**Rat kidney cortex metabolites in moderately hyperglycemic streptozotocin diabetes versus controls**

Streptozotocin destroys pancreatic beta cells, producing insulin-deficient diabetes in rats. In this comparison the diabetic rats received intensive daily insulin that held blood glucose near 20 mM, and their kidney cortex was compared with that of non-diabetic, vehicle-injected controls. Metabolites were measured by targeted GC-MS after derivatization.

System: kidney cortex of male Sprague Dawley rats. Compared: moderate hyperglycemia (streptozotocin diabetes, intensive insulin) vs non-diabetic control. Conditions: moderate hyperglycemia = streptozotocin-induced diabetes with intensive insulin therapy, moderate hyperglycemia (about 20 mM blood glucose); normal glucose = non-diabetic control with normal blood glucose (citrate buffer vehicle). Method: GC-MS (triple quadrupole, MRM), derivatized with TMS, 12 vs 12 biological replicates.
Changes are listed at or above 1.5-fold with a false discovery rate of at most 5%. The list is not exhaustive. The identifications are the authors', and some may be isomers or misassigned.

Of 200 compounds tested, 8 were higher and 5 lower in “moderate hyperglycemia” than in “normal glucose”.

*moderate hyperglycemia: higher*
Ascorbic acid: 2.5-fold, 10/12 agree; Glucosamine: 2.1-fold, 11/12 agree; Fructose: 2.1-fold, 10/12 agree; Palmitoleic acid: 2.1-fold, 12/12 agree; Indole-3-acetic acid: 2.1-fold, 11/12 agree; 3-Hydroxyisobutyric acid: 1.9-fold, 11/12 agree; Lathosterol: 1.6-fold, 12/12 agree; Dihydroxyacetone: 1.6-fold, 11/12 agree.

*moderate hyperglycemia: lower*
1,5-Anhydroglucitol: 8.3-fold, 12/12 agree; 3-Phenyllactic acid: 2.6-fold, 11/12 agree; Citramalic acid: 2.2-fold, 12/12 agree; Aconitic acid: 1.8-fold, 12/12 agree; Glucaric acid: 1.7-fold, 11/12 agree.

Few metabolites differ. The clearest is a roughly 8-fold fall in 1,5-anhydroglucitol, a sensitive marker of raised glucose. Fructose and glucosamine are about twice as high, consistent with excess glucose entering the polyol and hexosamine routes.